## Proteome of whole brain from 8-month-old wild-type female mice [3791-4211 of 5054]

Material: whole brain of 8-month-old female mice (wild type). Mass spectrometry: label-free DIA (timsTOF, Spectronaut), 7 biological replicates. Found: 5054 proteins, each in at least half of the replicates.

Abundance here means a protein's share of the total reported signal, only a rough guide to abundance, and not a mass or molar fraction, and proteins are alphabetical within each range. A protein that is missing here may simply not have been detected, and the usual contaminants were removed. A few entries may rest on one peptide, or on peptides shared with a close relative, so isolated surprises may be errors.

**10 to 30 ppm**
symbol,protein_id
5730455P16Rik,Q9CYI0
Abca5,Q8K448
Abl2,F8VQH0
Ablim3,Q69ZX8
Abtb3,Q6GQW0
Acad12,D3Z2B3
Acox3,Q9EPL9
Acsl5,Q8JZR0
Adcy8,P97490
Adgrb2,Q8CGM1
Aftph,Q80WT5
Agps,Q8C0I1
Aldh1a2,Q62148
Alpl,P09242
Ankib1,Q6ZPS6
Ankmy2,Q3TPE9
Anxa1,P10107
Apba2,P98084
Apip,Q9WVQ5
Apoh,Q01339
Arhgef1,Q61210
Arhgef18,Q6P9R4
Arpc1b,Q9WV32
Astn2,Q80Z10
Atp6v0c,P63082
Atrx,Q61687
Bag4,Q8CI61
Bcas2,Q9D287
Bgn,P28653
Bid,P70444
Bsdc1,Q80Y55
C2cd4c,Q5HZI2
Ca3,P16015
Cacng8,Q8VHW2
Camlg,P49070
Capg,P24452
Castor2,Q8CAB8
Cc2d1b,Q8BRN9
Ccdc9,Q8VC31
Cd34,Q64314
Cd99l2,Q8BIF0
Cdc23,Q8BGZ4
Cdc34,Q8CFI2
Cdh11,P55288
Cdk14,O35495
Cdk5rap3,Q99LM2
Celf5,D3Z4C5
Cert1,Q9EQG9
Cetn2,Q9R1K9
Clns1a,Q61189
Cmip,Q9D486
Cmtm4,Q8CJ61
Cnpy3,Q9DAU1
Cnst,Q8CBC4
Col6a1,Q04857
Commd5,A0A0R4J0U7
Cops7b,Q8BV13
Coq10a,A0A1W2P7G5
Coro6,Q920M5
Cpsf2,O35218
Cptp,Q8BS40
Cr1l,Q64735
Crot,Q9DC50
Csmd2,V9GX34
Csnk1e,Q9JMK2
Ctbp2,P56546
Ctss,O70370
Cx3cl1,O35188
Cyb5r4,Q3TDX8
Dcaf8,Q8N7N5
Dcun1d2,Q8BZJ7
Ddx21,Q9JIK5
Degs1,O09005
Dhps,Q3TXU5
Dhrs7,Q9CXR1
Dmxl1,Q6PNC0
Dnajb12,Q9QYI4
Dnajc9,Q91WN1
Dop1b,Q3UHQ6
Dync2i2,Q5U4F6
Edc3,Q8K2D3
Edf1,Q9JMG1
Edil3,O35474
Eefsec,Q9JHW4
Egfr,Q01279
Ehbp1,Q69ZW3
Eif2b2,Q99LD9
Eif2b4,Q61749
Enpp1,P06802
Exoc6,Q8R313
Fads1,Q920L1
Fam171b,Q14CH0
Fam234b,Q8BYI8
Fbll1,Q80WS3
Fbxo3,Q9DC63
Fgfr1op2,Q9CRA9
Fkbp5,Q64378
Fmnl3,Q6ZPF4
Fmr1,P35922
Gale,Q8R059
Gar1,Q9CY66
Gatad2b,Q8VHR5
Gatc,Q8CBY0
Gcat,O88986
Get4,Q9D1H7
Gigyf2,Q6Y7W8
Gjb6,P70689
Glipr2,Q9CYL5
Golph3,Q9CRA5
Gosr2,O35166
Gpaa1,Q9WTK3
Gpc4,P51655
Grip2,E0CXE0
Grm4,Q68EF4
Habp4,Q9JKS5
Hdac5,Q9Z2V6
Hemk2,Q6SKR2
Hlcs,Q920N2
Hs1bp3,Q3TC93
Ins1,P01325
Iqcb1,Q8BP00
Jakmip2,D3YXK0
Kcnd3,Q9Z0V1
Kcnj6,A0A338P6L0
Khdrbs2,Q9WU01
Lemd3,Q9WU40
Lgmn,O89017
Lhpp,Q9D7I5
Limk1,P53668
Lims1,Q99JW4
Lrrfip1,A0A087WPK3
Lsm14a,Q8K2F8
Lsm14b,Q8CGC4
Lsm2,O35900
Lyn,P25911
Lyrm7,Q9DA03
Maged1,Q9QYH6
Mapda,Q80SY6
Mavs,Q8VCF0
Mcee,Q9D1I5
Mdga2,Q3UV20
Mesd,Q9ERE7
Mettl7a1,Q8C6B0
Mib2,Q8R516
Mical1,Q8VDP3
Mindy1,Q76LS9
Mindy2,Q6PDI6
Mix23,Q8R3Q6
Mms19,Q9D071
Mrpl4,Q9DCU6
Mrpl40,Q9Z2Q5
Mrpl9,Q99N94
Mrps31,Q61733
Mrps35,Q8BJZ4
Mterf2,Q8BKY8
Mtmr6,Q8VE11
Mtnd4,P03911
Mtrex,Q9CZU3
Myl6b,Q8CI43
Myl9,Q9CQ19
Nasp,Q99MD9
Nav1,Q8CH77
Ndel1,Q9ERR1
Nek7,Q9ES74
Nfix,P70257
Npc2,Q9Z0J0
Npl,Q9DCJ9
Nrp2,O35375
Nsmf,Q99NF2
Nt5c3b,Q3UFY7
Nt5e,Q61503
Nubpl,Q9CWD8
Nup58,Q8R332
Ogfr,Q99PG2
Osbpl9,A2A8Z1
Otud7b,B2RUR8
P2rx7,Q9Z1M0
Paox,Q8C0L6
Parl,Q5XJY4
Pbxip1,Q3TVI8
Pde6d,O55057
Penk,P22005
Pex14,Q9R0A0
Pex19,Q8VCI5
Pfkfb2,A0A087WRG0
Pgap1,Q3UUQ7
Phkg1,P07934
Pip4p1,Q3TWL2
Pla2g15,Q8VEB4
Plgrkt,Q9D3P8
Plppr3,Q7TPB0
Pnpla6,Q3TRM4
Polr1c,P52432
Ppat,Q8CIH9
Ppfia1,B2RXQ2
Ppp1r16a,Q923M0
Prmt3,Q922H1
Ptgds,O09114
Ptgfrn,Q9WV91
Ptprm,P28828
QNG1,G3X8U3
Qrsl1,Q9CZN8
R3hdm2,Q80TM6
Rab33b,O35963
Rab3ip,Q68EF0
Rab8a,P55258
Rabggtb,P53612
Ralb,Q9JIW9
Rapgef1,A0A5F8MPI9
Rars2,Q3U186
Rasgrp2,Q9QUG9
Rb1cc1,Q9ESK9
Rbm10,Q99KG3
Rbm17,Q8JZX4
Reep1,Q8BGH4
Rem2,Q8VEL9
Rgs12,Q8CGE9
Rmnd1,Q8CI78
Rock1,P70335
Rps6ka3,P18654
Rtf1,A2AQ19
Rwdd4,Q9CPR1
Scn3b,Q8BHK2
Sco1,Q5SUC9
Sco2,Q8VCL2
Scoc,Q78YZ6
Scrg1,O88745
Sdf2l1,Q9ESP1
Sdk2,Q6V4S5
Sec11a,Q9R0P6
Sec63,Q8VHE0
Selenom,Q8VHC3
Sema4b,Q62179
Sf3a2,G3UVU2
Sf3b5,Q923D4
Slc12a4,Q9JIS8
Slc23a2,Q9EPR4
Slc25a42,Q8R0Y8
Slc39a6,Q8C145
Slc6a7,Q6PGE7
Slirp,Q9D8T7
Sltm,Q8CH25
Smg1,Q8BKX6
Smyd5,Q3TYX3
Sntb1,Q99L88
Snx18,Q8C788
Snx7,F8WI30
Spast,Q9QYY8
Spred2,Q924S7
Spryd4,Q91WK1
Ssu72,Q9CY97
Stat3,P42227
Stmn3,O70166
Stx17,Q9D0I4
Supt6h,Q62383
Sv2c,Q69ZS6
Syt17,Q920M7
Syt6,Q9R0N8
Sytl2,Q99N50
Tab1,Q8CF89
Tab3,Q571K4
Tanc1,Q0VGY8
Tcf25,Q8R3L2
Tfcp2,Q9ERA0
Thoc2,B1AZI6
Thtpa,Q8JZL3
Tle5,P63002
Tmed5,Q9CXE7
Tmed7,D3YZZ5
Tmem132a,Q922P8
Tmem177,Q8BPE4
Tmem222,Q8BVA2
Tmsb10,Q6ZWY8
Tns3,Q5SSZ5
Trp53i11,Q4QQM4
Tsc22d4,Q9EQN3
Tstd3,Q9D0B5
Ttc3,O88196
Tubgcp4,Q9D4F8
Tusc3,Q8BTV1
Ube2f,Q9CY34
Ube2h,P62257
Ubxn2b,Q0KL01
Ugt8,Q64676
Ulk3,Q3U3Q1
Unc13c,Q8K0T7
Usp39,Q3TIX9
Vasp,P70460
Vma22,Q8VE99
Vps37c,Q8R105
Vps39,Q8R5L3
Wars2,Q9CYK1
Wdr20,Q3UWE6
Wdr45b,Q9CR39
Xpot,Q9CRT8
Zbtb8os,Q505B7
Zdhhc5,Q8VDZ4
Znf385a,Q8VD12
Znf638,Q61464
Zwint,Q9CQU5

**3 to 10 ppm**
symbol,protein_id
5031439G07Rik,B1APX2
Aatk,Q80YE4
Abhd4,Q8VD66
Adcyap1r1,P70205
Akap9,Q70FJ1
Anapc1,P53995
Angel2,Q8K1C0
Ankhd1,E9PUR0
Ankrd46,Q8BTZ5
Arhgap12,Q8C0D4
Arhgef10,Q8C033
Arhgef6,Q8K4I3
Asph,Q8BSY0
Atp2c1,Q80XR2
Atp8a2,P98200
B630019K06Rik,Q7TNS5
Borcs7,Q9CRC6
Bpnt2,Q80V26
Ccdc28a,G3UX80
Ccdc91,Q9D8L5
Ccs,Q9WU84
Cd59a,O55186
Chmp2b,Q8BJF9
Clcn4,Q61418
Cldnd1,Q9CQX5
Cnnm2,Q3TWN3
Cox20,Q9D7J4
Cuedc2,Q9CXX9
Dars2,Q8BIP0
Dctn5,Q9QZB9
Dennd1a,Q8K382
Dnajc24,Q91ZF0
Ecsit,Q9QZH6
Eif4ebp2,P70445
Entpd5,Q9WUZ9
Eny2,Q9JIX0
Exosc4,Q921I9
Fam3c,Q91VU0
Fuom,Q8R2K1
Gab1,Q9QYY0
Gatm,Q9D964
Get1,Q8K0D7
Glrb,P48168
Gpc5,Q8CAL5
Gpld1,O70362
Grip1,Q925T6
Gtf2b,P62915
Gys1,Q9Z1E4
Hikeshi,Q9DD02
Hmg20a,Q9DC33
Hmgb3,O54879
Inpp4b,Q6P1Y8
Irf3,P70671
Jph3,Q9ET77
Kdsr,Q6GV12
Lrrtm3,Q8BZ81
Map4k2,Q61161
Map4k5,Q8BPM2
Mertk,Q60805
Mfsd6,F6U3S2
Micall1,Q8BGT6
Mid1ip1,Q9CQ20
Mrpl10,Q3TBW2
Mrpl21,Q9D1N9
Mrpl24,Q9CQ06
Mrps5,Q99N87
Mrs2,Q5NCE8
Mta1,Q8K4B0
Ntmt1,Q8R2U4
Nup50,Q9JIH2
Nxf1,Q99JX7
Osbpl10,S4R1M9
Paf1,Q8K2T8
Patj,Q63ZW7
Pcif1,P59114
Pcmtd1,P59913
Pex3,Q9QXY9
Pik3ca,P42337
Pip5k1a,P70182
Podxl2,Q8CAE9
Ppig,A2AR02
Ppp1r3f,Q9JIG4
Prkci,Q62074
Pycard,Q9EPB4
Rac3,P60764
Ramac,Q9CQY2
Ranbp3,Q9CT10
Rbck1,Q9WUB0
Ripor1,Q68FE6
Rmc1,Q8VC42
Rmnd5a,Q80YQ8
Rnf141,Q99MB7
Rnf2,Q9CQJ4
Sec62,Q8BU14
Selenot,P62342
Sf3b6,P59708
Skic2,Q6NZR5
Slc25a19,Q9DAM5
Spg21,Q9CQC8
Spryd7,Q3TFQ1
Stim2,P83093
Strada,Q3UUJ4
Sun2,Q8BJS4
Taok3,Q8BYC6
Tbc1d10a,P58802
Tbk1,Q9WUN2
Tbl2,Q9R099
Thyn1,Q91YJ3
Tmeff1,Q6PFE7
Tmem9b,Q9JJR8
Ttc19,Q8CC21
Ttc5,Q99LG4
Uap1,Q91YN5
Ube2b,P63147
Ube3b,Q9ES34
Ubl3,Q9Z2M6
Unc5a,Q8K1S4
Usp31,E9Q6Y8
Wdr82,Q8BFQ4
Wwp2,Q9DBH0
Zdhhc17,Q80TN5